MATR3 – Matrin 3, Canis lupus [F1PLN7]

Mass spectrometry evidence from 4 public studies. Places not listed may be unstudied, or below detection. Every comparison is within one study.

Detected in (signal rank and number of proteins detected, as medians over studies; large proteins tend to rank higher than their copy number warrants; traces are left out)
* endothelial colony-forming cells: rank 570 of 7200 (1 study)
* mammary tumor: rank 310 of 2000 (1 study)
* SI-6 cells (Canis lupus familiaris with Influenza A virus): rank 590 of 1300 (1 study)
* MDCK cells (Canis lupus familiaris with Influenza A virus): rank 620 of 1300 (1 study)

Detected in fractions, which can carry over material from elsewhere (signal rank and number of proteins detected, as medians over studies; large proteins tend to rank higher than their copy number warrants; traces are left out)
* distal colon, mucus: rank 980 of 3600 (1 study)